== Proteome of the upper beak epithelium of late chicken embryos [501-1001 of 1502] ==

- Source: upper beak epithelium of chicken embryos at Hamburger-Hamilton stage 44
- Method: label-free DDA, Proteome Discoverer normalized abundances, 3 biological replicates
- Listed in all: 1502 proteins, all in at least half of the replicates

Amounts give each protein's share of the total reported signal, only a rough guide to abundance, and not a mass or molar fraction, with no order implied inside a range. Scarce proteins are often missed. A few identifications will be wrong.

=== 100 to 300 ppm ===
- 1TFP (A Chain A, TRANSTHYRETIN)
- 3J0S (K Chain K, Actin, cytoplasmic 1)
- 3LK4 (1 Chain 1, F-actin-capping protein subunit alpha-1)
- AAL91920.1 (galectin-3TM1 isoform containing transmembrane spanning domain)
- B37059 (creatine kinase (EC 2.7.3.2) chain Bb - chicken)
- CAH65122.1 (hypothetical protein RCJMB04_3n18)
- CDC42 (Cell division control protein 42 homolog)
- COL6A1 (Collagen alpha-1(VI) chain)
- H2AZ2 (Histone H2A.V)
- JAS03212.1 (Gallus gallus Z-linked basic transcription factor 3)
- LMNB1 (Lamin-B1)
- NP_001006180.1 (ubiquitin-conjugating enzyme E2 L3)
- NP_001025772.1 (inosine-5'-monophosphate dehydrogenase 2)
- NP_001033585.1 (eukaryotic translation initiation factor 5B)
- NP_001116249.1 (thioredoxin reductase 3)
- NP_001170988.1 (motile sperm domain-containing protein 2 isoform 1)
- NP_001278335.1 (aminolevulinate dehydratase)
- NP_001384565.1 (phenylalanine--tRNA ligase alpha subunit)
- NP_989728.1 (proteasome subunit beta type-7)
- PGK (Phosphoglycerate kinase)
- TUBA1A (Tubulin alpha-1A chain)
- XP_015137927.2 (protein-glutamine gamma-glutamyltransferase 5-like)
- XP_015155426.1 (small glutamine-rich tetratricopeptide repeat-containing protein alpha isoform X1)
- XP_025001367.1 (eukaryotic translation initiation factor 4B isoform X1)
- XP_040505004.1 (protein SET isoform X1)
- XP_040513098.1 (rRNA 2'-O-methyltransferase fibrillarin isoform X1)
- XP_040521491.1 (ubiquitin carboxyl-terminal hydrolase 14 isoform X1)
- XP_040524986.1 (afadin isoform X1)
- XP_040526637.1 (peptidyl-prolyl cis-trans isomerase D)
- XP_040537516.1 (26S proteasome non-ATPase regulatory subunit 6)
- XP_040538179.1 (ADP-ribosylation factor-like protein 8B isoform X1)
- XP_040545693.1 (proteasome subunit beta type-2)
- XP_040551108.1 (26S proteasome regulatory subunit 6B isoform X3)
- XP_046759139.1 (beta-catenin-interacting protein 1 isoform X1)
- XP_046759959.1 (scale keratin-like)
- XP_046797578.1 (S-formylglutathione hydrolase isoform X1)
- XP_420496.3 (aminoacyl tRNA synthase complex-interacting multifunctional protein 1 isoform X1)

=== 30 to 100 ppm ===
- 1006233A (protein,riboflavin binding)
- 1AKC (A Chain A, ASPARTATE AMINOTRANSFERASE)
- 1ALA (A Chain A, ANNEXIN V)
- 1BR1 (H Chain H, MYOSIN)
- 1LSN (A Chain A, HEN EGG WHITE LYSOZYME)
- 1OZ0 (B Chain B, Bifunctional purine biosynthesis protein PURH)
- 1TIM (B Chain B, TRIOSEPHOSPHATE ISOMERASE)
- 3WXB (A Chain A, Uncharacterized protein)
- 630460A (lysozyme)
- 6RWC (A Chain A, chicken beta-microseminoprotein-like 3)
- AAA49111.1 (beta-tropomyosin)
- AAA75085.1 (calcium-binding protein)
- AACS (Acetoacetyl-CoA synthetase)
- AAL27548.1 (transcriptional coactivator p100, partial)
- AAO85139.1 (keratin)
- AAP92382.1 (calcineurin A alpha, partial)
- AAQ55552.1 (thymosin beta 4)
- AAS55700.1 (annexin I)
- AAS92201.1 (type I alpha-keratin 15)
- AAY86366.1 (20-hydroxysteroid dehydrogenase)
- ABC54574.1 (fatty acid translocase)
- ACA48584.1 (peptidase D)
- ACTB (Actin, cytoplasmic 1)
- AHA62423.1 (epidermal differentiation protein)
- AKR1A1 (Aldo-keto reductase family 1 member A1)
- ARCN1 (Coatomer subunit delta)
- AUD54557.1 (OVA, partial)
- AUD54632.1 (OVA, partial)
- AUD54774.1 (OVA, partial)
- BAA22638.1 (calpain small subunit, partial)
- BAA93455.1 (protein kinase C inhibitor)
- BAE92937.1 (valosin containing protein)
- CAG30938.1 (hypothetical protein RCJMB04_1b5)
- CAG31019.1 (hypothetical protein RCJMB04_1j22)
- CAG31233.1 (hypothetical protein RCJMB04_3h19)
- CAG31273.1 (hypothetical protein RCJMB04_4j4)
- CAG31282.1 (hypothetical protein RCJMB04_4k14)
- CAG31437.1 (hypothetical protein RCJMB04_6g23)
- CAG31458.1 (hypothetical protein RCJMB04_6k8)
- CAG31511.1 (hypothetical protein RCJMB04_7e11)
- CAG31542.1 (hypothetical protein RCJMB04_7m14)
- CAG31598.1 (hypothetical protein RCJMB04_8j15)
- CAG31629.1 (hypothetical protein RCJMB04_8o6)
- CAG31862.1 (hypothetical protein RCJMB04_12i19)
- CAG31885.1 (hypothetical protein RCJMB04_13a24)
- CAG31993.1 (hypothetical protein RCJMB04_15i11)
- CAG32006.1 (hypothetical protein RCJMB04_15n2)
- CAG32255.1 (hypothetical protein RCJMB04_20p3)
- CAG32416.1 (hypothetical protein RCJMB04_24o2)
- CAG32558.1 (hypothetical protein RCJMB04_29f20)
- CAG32634.1 (hypothetical protein RCJMB04_31j3)
- CAH65015.1 (hypothetical protein RCJMB04_1c12)
- CAH65132.1 (hypothetical protein RCJMB04_3p13)
- CALM (Calmodulin)
- CAMK2D (Calcium/calmodulin-dependent protein kinase type II delta chain)
- CAPZA2 (F-actin-capping protein subunit alpha-2)
- CAPZB (F-actin-capping protein subunit beta isoforms 1 and 2)
- CBG13444.1 (unnamed protein product)
- CBU83683.1 (unnamed protein product)
- CCE26532.1 (interleukin-36 receptor antagonist)
- CHMP4B (Charged multivesicular body protein 4b)
- COPB1 (Coatomer subunit beta)
- COPE (Coatomer subunit epsilon)
- CREG1 (Protein CREG1)
- CRK (Adapter molecule crk)
- DAA02069.1 (TPA_inf: RTN3w, partial)
- DAA05165.1
- DCN (Decorin)
- DDB1 (DNA damage-binding protein 1)
- DDX1 (ATP-dependent RNA helicase DDX1)
- EIF3M (Eukaryotic translation initiation factor 3 subunit M)
- EIF4A3 (Eukaryotic initiation factor 4A-III)
- GART (Trifunctional purine biosynthetic protein adenosine-3)
- HAGH (Hydroxyacylglutathione hydrolase, mitochondrial)
- HSPA9 (Stress-70 protein, mitochondrial)
- ITPA (Inosine triphosphate pyrophosphatase)
- LUM (Lumican)
- METAP1 (Methionine aminopeptidase 1)
- MINPP1 (Multiple inositol polyphosphate phosphatase 1)
- MVP (Major vault protein)
- NDE1 (Nuclear distribution protein nudE homolog 1)
- NHERF1 (Na(+)/H(+) exchange regulatory cofactor NHE-RF1)
- NP_001006128.2 (glucose-6-phosphate isomerase)
- NP_001006150.1 (ras GTPase-activating protein-binding protein 1)
- NP_001006233.2 (methionine aminopeptidase 2)
- NP_001006378.2 (vacuolar protein sorting-associated protein 4B)
- NP_001006408.1 (sorting nexin-3)
- NP_001006578.2 (succinyl-CoA:3-ketoacid coenzyme A transferase 1, mitochondrial)
- NP_001010842.2 (heat shock protein beta-9)
- NP_001025558.2 (E3 ubiquitin-protein ligase ARIH1)
- NP_001025877.2 (26S proteasome non-ATPase regulatory subunit 12)
- NP_001025975.1 (eukaryotic translation initiation factor 1A, X-chromosomal)
- NP_001026074.1 (palmitoyl-protein thioesterase 1 precursor)
- NP_001026427.2 (26S proteasome non-ATPase regulatory subunit 14)
- NP_001026616.1 (dynactin subunit 3)
- NP_001073228.1 (profilin-2)
- NP_001106132.1 (ovomucoid isoform 2 precursor)
- NP_001161480.1 (dolichyl-diphosphooligosaccharide--protein glycosyltransferase 48 kDa subunit)
- NP_001182483.1 (serine/arginine-rich splicing factor 3)
- NP_001184217.1 (3-ketoacyl-CoA thiolase, peroxisomal)
- NP_001186404.1 (charged multivesicular body protein 4c)
- NP_001186585.2 (glutathione-specific gamma-glutamylcyclotransferase 1)
- NP_001244213.1 (actin-related protein 2/3 complex subunit 4)
- NP_001258079.1 (vacuolar protein sorting-associated protein 16 homolog)
- NP_001264276.1 (annexin A7)
- NP_001264291.1 (small nuclear ribonucleoprotein F)
- NP_001264304.2 (glutathione S-transferase omega-1)
- NP_001264306.1 (3-mercaptopyruvate sulfurtransferase)
- NP_001264313.2 (glutaredoxin-3)
- NP_001264322.1 (aldo-keto reductase family 1 member D1)
- NP_001264415.1 (actin-related protein 2/3 complex subunit 3)
- NP_001264583.2 (huntingtin-interacting protein K)
- NP_001264621.1 (14 kDa phosphohistidine phosphatase isoform 1)
- NP_001264633.1 (p53 apoptosis effector related to PMP-22)
- NP_001264641.1 (copper transport protein ATOX1)
- NP_001264646.1 (ribosomal protein eL22-like)
- NP_001264708.2 (acetyl-CoA acetyltransferase, mitochondrial)
- NP_001264797.2 (coronin-1C isoform 1)
- NP_001264809.1 (small ribosomal subunit protein uS14)
- NP_001264836.1 (THO complex subunit 4)
- NP_001269129.1 (ES1 protein homolog, mitochondrial-like)
- NP_001277063.1 (exportin-1)
- NP_001280170.1 (V-type proton ATPase subunit B)
- NP_001280244.1 (mannose-1-phosphate guanyltransferase beta)
- NP_001289085.1 (dynein light chain 2, cytoplasmic)
- NP_001292069.1 (tubulin alpha-5 chain)
- NP_001292544.2 (ubiquitin carboxyl-terminal hydrolase isozyme L5)
- NP_001305347.1 (heterogeneous nuclear ribonucleoprotein A1)
- NP_001338411.2 (epidermal differentiation protein containing DPCC motifs)
- NP_001376296.1 (moesin)
- NP_001376384.1 (vesicle-associated membrane protein-associated protein A isoform 1)
- NP_001376401.1 (aldehyde dehydrogenase, mitochondrial)
- NP_001376414.1 (trifunctional enzyme subunit beta, mitochondrial)
- NP_001382968.1 (ATP-dependent 6-phosphofructokinase, liver type)
- NP_001383106.1 (clusterin precursor)
- NP_001383305.1 (small nuclear ribonucleoprotein Sm D3)
- NP_001383341.1 (protein arginine N-methyltransferase 5 isoform 1)
- NP_001383368.1 (histone H1)
- NP_001383412.1 (dolichyl-diphosphooligosaccharide--protein glycosyltransferase subunit 1 precursor)
- NP_001383643.1 (SERPINE1 mRNA-binding protein 1 isoform 1)
- NP_001383805.1 (histidine--tRNA ligase, cytoplasmic isoform 1)
- NP_001384156.1 (C-1-tetrahydrofolate synthase, cytoplasmic isoform 1)
- NP_001384324.1 (vesicle-fusing ATPase isoform 2)
- NP_001384371.1 (tropomyosin alpha-3 chain isoform p)
- NP_989634.2 (NADP-dependent malic enzyme)
- NP_989905.1 (filamin-A)
- NP_990156.2 (ubiquitin carboxyl-terminal hydrolase isozyme L3)
- NP_990274.1 (peroxisomal multifunctional enzyme type 2)
- NP_990412.2 (catenin beta-1)
- NUDC (Nuclear migration protein nudC)
- OLA1 (Obg-like ATPase 1)
- OSTF1 (Osteoclast-stimulating factor 1)
- P08284 (Histone H1.01)
- PACSIN2 (Protein kinase C and casein kinase substrate in neurons protein 2)
- PAFAH1B2 (Platelet-activating factor acetylhydrolase IB subunit alpha2)
- PHB1 (Prohibitin 1)
- PHB2 (Prohibitin-2)
- PPIB (Peptidyl-prolyl cis-trans isomerase B)
- RAB10 (Ras-related protein Rab-10)
- RAB11A (Ras-related protein Rab-11A)
- RAB14 (Ras-related protein Rab-14)
- RAP1B (Ras-related protein Rap-1b)
- RARS1 (Arginine--tRNA ligase, cytoplasmic)
- RBBP4 (Histone-binding protein RBBP4)
- RPS12 (Small ribosomal subunit protein eS12)
- RPS15 (Small ribosomal subunit protein uS19)
- SCIN (Scinderin)
- SCP2 (Sterol carrier protein 2)
- SEPTIN2 (Septin-2)
- SERPINH1 (Serpin H1)
- SKP1 (S-phase kinase-associated protein 1)
- SRSF2 (Serine/arginine-rich splicing factor 2)
- ST13 (Hsc70-interacting protein)
- STRAP (Serine-threonine kinase receptor-associated protein)
- STUB1 (E3 ubiquitin-protein ligase CHIP)
- SULT1B1 (Sulfotransferase 1B1)
- UBE2V1 (Ubiquitin-conjugating enzyme E2 variant 1)
- USP10 (Ubiquitin carboxyl-terminal hydrolase 10)
- VMO1 (Vitelline membrane outer layer protein 1)
- XP_001233764.2 (nucleoplasmin-3)
- XP_001234838.3 (cytosolic phospholipase A2 epsilon isoform X1)
- XP_001236427.2 (hepatoma-derived growth factor)
- XP_003640457.1 (DCC-interacting protein 13-beta)
- XP_003641499.1 (protein ABHD12B isoform X1)
- XP_003641852.1 (cytochrome c oxidase subunit 5A, mitochondrial isoform X1)
- XP_003642584.5 (phosphopantothenate--cysteine ligase isoform X1)
- XP_003642868.2 (keratin, type I cytoskeletal 19)
- XP_004934525.3 (AP-1 complex subunit beta-1 isoform X1)
- XP_004935475.2 (striatin isoform X1)
- XP_004939722.2 (desmoplakin isoform X2)
- XP_004943823.2 (unconventional myosin-Ie isoform X1)
- XP_004944228.1 (calpain small subunit 2)
- XP_004947974.3 (histone H2A)
- XP_015128548.2 (NEDD8-conjugating enzyme Ubc12)
- XP_015128730.2 (drebrin-like protein isoform X1)
- XP_015128744.2 (transcriptional activator protein Pur-beta)
- XP_015130883.2 (eIF-2-alpha kinase activator GCN1 isoform X1)
- XP_015130895.1 (dynein light chain 1, cytoplasmic)
- XP_015131728.2 (general vesicular transport factor p115 isoform X1)
- XP_015132520.1 (2-acylglycerol O-acyltransferase 1)
- XP_015133359.1 (ATP-dependent (S)-NAD(P)H-hydrate dehydratase isoform X1)
- XP_015134275.1 (tropomyosin alpha-1 chain isoform X13)
- XP_015134461.3 (tight junction protein ZO-1 isoform X1)
- XP_015134524.1 (mannose-6-phosphate isomerase)
- XP_015137619.3 (la-related protein 4B isoform X1)
- XP_015137995.1 (ras-related protein Rab-31 isoform X1)
- XP_015138073.2 (microtubule-associated protein RP/EB family member 2 isoform X1)
- XP_015138077.1 (ubiquitin-conjugating enzyme E2 variant 2 isoform X1)
- XP_015138627.1 (nucleosome assembly protein 1-like 1 isoform X1)
- XP_015139134.2 (3'(2'),5'-bisphosphate nucleotidase 1 isoform X1)
- XP_015141739.2 (plakophilin-3 isoform X1)
- XP_015142684.1 (very-long-chain 3-oxoacyl-CoA reductase)
- XP_015143679.2 (prosaposin isoform X1)
- XP_015145903.2 (flavin-containing monooxygenase 5-like)
- XP_015146313.1 (far upstream element-binding protein 1 isoform X1)
- XP_015146987.1 (prothymosin alpha)
- XP_015147671.2 (protein unc-45 homolog A isoform X1)
- XP_015149155.1 (methionine adenosyltransferase 2 subunit beta)
- XP_015152776.1 (regulatory solute carrier protein family 1 member 1 isoform X1)
- XP_015153663.2 (glutamate receptor ionotropic, kainate 4)
- XP_015153828.1 (ras-related protein Rab-25)
- XP_015153998.2 (phosphomevalonate kinase isoform X1)
- XP_015154074.1 (ubiquitin-associated protein 2-like isoform X1)
- XP_015155421.1 (cold-inducible RNA-binding protein isoform X2)
- XP_015155678.1 (tropomyosin alpha-4 chain isoform X5)
- XP_015155790.1 (myosin light polypeptide 6 isoform X1)
- XP_025000266.2 (5'-3' exonuclease PLD3 isoform X1)
- XP_025001579.2 (UV excision repair protein RAD23 homolog A isoform X1)
- XP_025001584.2 (PDZ domain-containing protein GIPC1)
- XP_025003927.1 (CYFIP-related Rac1 interactor B isoform X3)
- XP_025003973.1 (elongation factor 1-delta isoform X8)
- XP_025006968.2 (coronin-1B isoform X1)
- XP_025007966.2 (aspartyl aminopeptidase isoform X1)
- XP_025008576.1 (vesicle-trafficking protein SEC22b isoform X1)
- XP_040501873.1 (fatty acyl-CoA hydrolase precursor, medium chain isoform X1)
- XP_040502845.1 (calnexin isoform X1)
- XP_040503244.2 (ubiquitin carboxyl-terminal hydrolase 7 isoform X1)
- XP_040503431.1 (calcium-regulated heat-stable protein 1)
- XP_040506604.2 (dolichyl-diphosphooligosaccharide--protein glycosyltransferase subunit 2 isoform X1)
- XP_040507070.1 (guanine nucleotide-binding protein G(I)/G(S)/G(T) subunit beta-1 isoform X1)
- XP_040508557.2 (lysosomal acid glucosylceramidase-like isoform X1)
- XP_040509862.1 (very-long-chain enoyl-CoA reductase isoform X1)
- XP_040511033.1 (NTPase KAP family P-loop domain-containing protein 1)
- XP_040512569.1 (calumenin isoform X1)
- XP_040512755.2 (purine nucleoside phosphorylase-like, partial)
- XP_040512765.1 (elongin-B)
- XP_040513169.1 (proteolipid protein 2)
- XP_040513372.1 (NHP2-like protein 1)
- XP_040513617.1 (importin-5)
- XP_040514062.1 (tetratricopeptide repeat protein 38)
- XP_040516374.1 (fatty acid amide hydrolase)
- XP_040519567.1 (thiopurine S-methyltransferase)
- XP_040519905.1 (protein-glutamine gamma-glutamyltransferase 5-like)
- XP_040520891.1 (eukaryotic translation elongation factor 1 epsilon-1)
- XP_040521159.1 (elongation factor 1-delta isoform X7)
- XP_040521779.1 (programmed cell death protein 6 isoform X1)
- XP_040522388.1 (tubulin-specific chaperone C)
- XP_040525416.1 (ribose-phosphate pyrophosphokinase 1 isoform X1)
- XP_040525726.1 (zinc finger protein 185 isoform X1)
- XP_040528062.1 (protein AHNAK2 isoform X1)
- XP_040532121.1 (nucleolar protein 58)
- XP_040532202.1 (putative methyltransferase DDB_G0268948)
- XP_040535208.1 (cullin-3 isoform X1)
- XP_040537828.1 (aminoacylase-1 isoform X2)
- XP_040538234.2 (cytochrome b-c1 complex subunit 1, mitochondrial)
- XP_040538997.1 (septin-7 isoform X1)
- XP_040539627.1 (cytochrome b-c1 complex subunit 2, mitochondrial isoform X1)
- XP_040539818.1 (aminoacyl tRNA synthase complex-interacting multifunctional protein 2 isoform X1)
- XP_040541503.1 (actin-related protein 2/3 complex subunit 5-like protein isoform X2)
- XP_040541715.1 (glutamine synthetase)
- XP_040541726.1 (protein Niban 2 isoform X1)
- XP_040541812.1 (dynamin-1 isoform X2)
- XP_040543056.1 (uroplakin-3b-like protein 1)
- XP_040544283.1 (probable aminopeptidase NPEPL1)
- XP_040545390.1 (transmembrane emp24 domain-containing protein 4 isoform X1)
- XP_040546084.1 (chloride intracellular channel protein 4 isoform X2)
- XP_040546580.2 (proteasome subunit beta type-4 isoform X1)
- XP_040546600.2 (transgelin-2 isoform X2, partial)
- XP_040546613.1 (keratin, type I cytoskeletal 9)
- XP_040546620.1 (keratin-associated protein 9-1)
- XP_040546694.1 (lysosomal acid glucosylceramidase-like)
- XP_040546768.1 (ubiquitin-fold modifier-conjugating enzyme 1 isoform X2)
- XP_040547032.1 (prefoldin subunit 2 isoform X1)
- XP_040547571.1 (LEM domain-containing protein 2)
- XP_040547762.1 (keratin, type I cytoskeletal 16 isoform X1)
- XP_040547763.1 (keratin, type I cytoskeletal 16 isoform X2)
- XP_040548361.1 (ATP synthase subunit delta, mitochondrial isoform X2)
- XP_040548997.1 (ATPase GET3-like)
- XP_040549656.1 (citrate synthase, mitochondrial isoform X1)
- XP_040550195.1 (RNA-binding protein 4B-like)
- XP_040550917.1 (ubiquitin-like protein FUBI)
- XP_040551138.1 (staphylococcal nuclease domain-containing protein 1)
- XP_040551249.1 (barrier-to-autointegration factor)
- XP_040551957.2 (plectin isoform X1)
- XP_040555022.1 (dynactin subunit 1 isoform X5)
- XP_040558426.1 (ankyrin repeat domain-containing protein 22 isoform X1)
- XP_046754402.1 (protein TFG isoform X1)
- XP_046755351.1 (anamorsin isoform X1)
- XP_046756203.1 (transmembrane protein 40)
- XP_046756373.1 (heat shock 70 kDa protein 4)
- XP_046757469.1 (valine--tRNA ligase-like, partial)
- XP_046758350.1 (aldehyde dehydrogenase family 3 member A2 isoform X1)
- XP_046758763.1 (serine/arginine-rich splicing factor 6 isoform X3)
- XP_046759538.1 (splicing factor, proline- and glutamine-rich isoform X1)
- XP_046762283.1 (L-lactate dehydrogenase B chain isoform X1)
- XP_046762930.1 (high mobility group protein B1 isoform X2)
- XP_046763964.1 (ras-related protein Rab-9A isoform X1)
- XP_046764912.1 (parathymosin isoform X3)
- XP_046766692.1 (GDP-L-fucose synthase isoform X2)
- XP_046767005.1 (basic leucine zipper and W2 domain-containing protein 2 isoform X1)
- XP_046770061.1 (heterogeneous nuclear ribonucleoprotein Q isoform X5)
- XP_046772760.1 (cytoplasmic polyadenylation element-binding protein 2 isoform X1)
- XP_046773870.1 (kinectin isoform X1)
- XP_046776143.1 (peptidyl-prolyl cis-trans isomerase F, mitochondrial isoform X2)
- XP_046779354.1 (hornerin isoform X47)
- XP_046779564.1 (vigilin isoform X1)
- XP_046780495.1 (beta-galactoside-binding lectin isoform X1)
- XP_046781101.1 (acidic leucine-rich nuclear phosphoprotein 32 family member A isoform X1)
- XP_046781537.1 (cytochrome c oxidase subunit 4 isoform 1, mitochondrial isoform X1)
- XP_046781809.1 (26S proteasome non-ATPase regulatory subunit 7 isoform X2)
- XP_046781954.1 (transforming protein RhoA isoform X1)
- XP_046782429.1 (protein SEC13 homolog isoform X1)
- XP_046785730.1 (envoplakin isoform X2)
- XP_046786546.1 (protein TENP isoform X2)
- XP_046786741.1 (microtubule-associated protein RP/EB family member 1 isoform X1)
- XP_046787505.1 (interleukin 1 receptor antagonist isoform X2)
- XP_046787600.1 (exportin-7 isoform X4)
- XP_046787605.1 (synaptobrevin homolog YKT6 isoform X1)
- XP_046787904.1 (heterogeneous nuclear ribonucleoprotein R isoform X1)
- XP_046788453.1 (tubulin-specific chaperone cofactor E-like protein isoform X1)
- XP_046788648.1 (epidermal differentiation protein containing DPCC motifs isoform X1)
- XP_046792840.1 (protein Hook homolog 3 isoform X1)
- XP_046795226.1 (aldo-keto reductase family 1, member B10 (aldose reductase) isoform X2)
- XP_046797728.1 (transmembrane emp24 domain-containing protein 10 isoform X1)
- XP_046798825.1 (sphingosine-1-phosphate lyase 1 isoform X3)
- XP_046799544.1 (cytoplasmic dynein 1 intermediate chain 2 isoform X1)
- XP_414797.1 (28 kDa heat- and acid-stable phosphoprotein)
- XP_415233.1 (crk-like protein)
- XP_416300.2 (RNA-splicing ligase RtcB homolog)
- XP_416309.5 (cytoskeleton-associated protein 4)
- XP_417389.3 (exportin-2)
- XP_417628.3 (aflatoxin B1 aldehyde reductase member 2)
- XP_420593.1 (lysosome membrane protein 2)
- XP_421423.2 (dehydrogenase/reductase SDR family member 7)
- XP_423130.5 (diphosphomevalonate decarboxylase)
- XP_423512.2 (translation initiation factor eIF-2B subunit delta isoform X1)
- XP_424846.3 (phosphoserine aminotransferase isoform X1)
- XP_426598.2 (actin-related protein 2/3 complex subunit 2)
- XP_429175.3 (UV excision repair protein RAD23 homolog B isoform X1)
- YBX1 (Y-box-binding protein 1)

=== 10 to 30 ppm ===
- 1KXY (A Chain A, LYSOZYME)
- 3A3Q (A Chain A, Lysozyme C)
- 711683A (cytochrome b5 fragment)
- ADRM1 (Proteasomal ubiquitin receptor ADRM1)
- AGG58385.1 (heat shock protein 70, partial)
- ALDH1A1 (Aldehyde dehydrogenase 1A1)
- ARF6 (ADP-ribosylation factor 6)
- ATP2A2 (Sarcoplasmic/endoplasmic reticulum calcium ATPase 2)
- AUD54529.1 (OVA, partial)
- AUD54590.1 (OVA, partial)
- AUD54732.1 (OVA, partial)
- BASP1 (Brain acid soluble protein 1 homolog)
- BZW1 (eIF5-mimic protein 2)
- CAA82846.1 (ubiquitin-ribosomal protein fusion protein)
- CAG30981.1 (hypothetical protein RCJMB04_1g10)
- CAG31113.1 (hypothetical protein RCJMB04_2i9)
- CAG32016.1 (hypothetical protein RCJMB04_16b3)
- CAG32311.1 (hypothetical protein RCJMB04_22n3)
- CDC37 (Hsp90 co-chaperone Cdc37)
- CHURC1 (Protein Churchill)
- COL6A2 (Collagen alpha-2(VI) chain)
- DCUN1D1 (DCN1-like protein 1)
- DENR (Density-regulated protein)
- EIF1 (Eukaryotic translation initiation factor 1)
- EIF3E (Eukaryotic translation initiation factor 3 subunit E)
- FASN (Fatty acid synthase)
- GID8 (Glucose-induced degradation protein 8 homolog)
- LAMP1 (Lysosome-associated membrane glycoprotein 1)
- NP_001001531.1 (RNA-binding protein FUS)
- NP_001006136.2 (complex I assembly factor ACAD9, mitochondrial)
- NP_001006204.1 (signal recognition particle subunit SRP68)
- NP_001007840.1 (14-3-3 protein eta)
- NP_001012815.2 (26S proteasome non-ATPase regulatory subunit 5)
- NP_001171688.1 (DNA-(apurinic or apyrimidinic site) endonuclease)
- NP_001185577.1 (cystatin B (stefin B))
- NP_001264328.1 (charged multivesicular body protein 5)
- NP_001264944.1 (prefoldin subunit 4)
- NP_001265076.2 (beta-galactosidase preproprotein)
- NP_001269270.2 (glyoxalase domain-containing protein 4)
- NP_001289025.1 (SH3 domain-binding glutamic acid-rich-like protein 3)
- NP_001384045.1 (prefoldin subunit 3)
- NP_001384068.1 (V-type proton ATPase subunit E 1)
- NP_001384251.1 (RNA transcription, translation and transport factor protein isoforfm 2)
- P02259 (Histone H5)
- P20740 (Ovostatin)
- PGP (Glycerol-3-phosphate phosphatase)
- PGRMC1 (Membrane-associated progesterone receptor component 1)
- PPP1CB (Serine/threonine-protein phosphatase PP1-beta catalytic subunit)
- RAB18 (Ras-related protein Rab-18)
- RAB5C (Ras-related protein Rab-5C)
- SNRPB (Small nuclear ribonucleoprotein-associated protein B')
- XP_001233014.1 (catechol O-methyltransferase)
- XP_003640379.2 (calcium/calmodulin-dependent protein kinase type 1D isoform X1)
- XP_003643462.2 (apolipoprotein A-II)
- XP_004937680.2 (early endosome antigen 1 isoform X1)
- XP_004948660.2 (keratin, type I cytoskeletal 19 isoform X2)
- XP_015128648.3 (peroxisomal biogenesis factor 19)
- XP_015134268.1 (tropomyosin alpha-1 chain isoform X5)
- XP_015134822.1 (adenylate kinase isoenzyme 1 isoform X1)
- XP_015136410.2 (tripeptidyl-peptidase 1)
- XP_015138321.1 (tumor protein D52 isoform X6)
- XP_015149231.1 (S56750 single stranded D box binding factor 2 - chicken)
- XP_015152905.1 (phospholipase DDHD2 isoform X3)
- XP_024997825.2 (complement component 1 Q subcomponent-binding protein, mitochondrial isoform X1)
- XP_024998626.2 (S-adenosylmethionine synthase)
- XP_040502806.1 (prefoldin subunit 1 isoform X1)
- XP_040508295.1 (acidic leucine-rich nuclear phosphoprotein 32 family member E isoform X1)
- XP_040511036.2 (small nuclear ribonucleoprotein Sm D2)
- XP_040512756.1 (serine protease 27-like isoform X1, partial)
- XP_040512883.1 (neutral alpha-glucosidase AB isoform X1, partial)
- XP_040516561.1 (SUN domain-containing protein 2)
- XP_040521507.1 (NPC intracellular cholesterol transporter 1 isoform X1)
- XP_040522019.1 (RAB11-binding protein RELCH isoform X1)
- XP_040524093.1 (WD repeat-containing protein 26 isoform X1)
- XP_040529924.1 (E3 ubiquitin-protein ligase HECTD1 isoform X3)
- XP_040530596.1 (PDZ and LIM domain protein 1 isoform X6)
- XP_040530727.1 (bifunctional 3'-phosphoadenosine 5'-phosphosulfate synthase 2 isoform X6)
- XP_040538545.1 (prenylcysteine oxidase-like)
- XP_040539868.1 (mesothelin isoform X1)
- XP_040540411.1 (translation initiation factor eIF-2B subunit alpha)
- XP_040540627.1 (mevalonate kinase)
- XP_040542449.1 (nuclear protein localization protein 4 homolog)
- XP_040544279.1 (cathepsin Z)
- XP_040545175.2 (arylacetamide deacetylase-like 4)
- XP_040545801.1 (microtubule-actin cross-linking factor 1 isoform X1)
- XP_040546718.1 (extracellular matrix protein 1)
- XP_040547767.1 (keratin, type I cytoskeletal 19)
- XP_040549740.1 (keratin, type I cytoskeletal 18 isoform X1)
- XP_040549948.1 (prefoldin subunit 5)
- XP_040558242.1 (vinculin isoform X1)
- XP_046759955.1 (claw keratin-like)
- XP_046760033.1 (high mobility group protein HMG-I/HMG-Y isoform X2)
- XP_046762966.1 (carboxypeptidase A2 isoform X3)
- XP_046767301.1 (protein disulfide-isomerase A4 isoform X1)
- XP_046769119.1 (collagen alpha-1(XII) chain isoform X1)
- XP_046769285.1 (myristoylated alanine-rich C-kinase substrate isoform X1)
- XP_046772347.1 (C-terminal-binding protein 1 isoform X1)
- XP_046776777.1 (xaa-Pro aminopeptidase 1)
- XP_046781389.1 (V-type proton ATPase subunit d 1 isoform X1)
- XP_046781409.1 (epithelial splicing regulatory protein 2 isoform X1)
- XP_046781473.1 (programmed cell death protein 5 isoform X1)
- XP_046781716.1 (poly(U)-binding-splicing factor PUF60 isoform X3)
- XP_046782276.1 (ruvB-like 1 isoform X1)
- XP_046782990.1 (septin-8 isoform X1)
- XP_046788452.1 (tripartite motif-containing protein 29 isoform X1)
- XP_046788674.1 (loricrin-like isoform X2)
- XP_046789253.1 (phosphoethanolamine/phosphocholine phosphatase isoform X3)
- XP_046789624.1 (endophilin-A2 isoform X5)
- XP_046793619.1 (hsp70-binding protein 1)
- XP_414019.4 (ran-binding protein 10 isoform X1)
- XP_415570.5 (dipeptidyl peptidase 2)
- XP_418574.1 (kinesin-1 heavy chain isoform X1)
- XP_420183.3 (alpha-galactosidase A)
- XP_421617.2 (protein transport protein Sec24C isoform X1)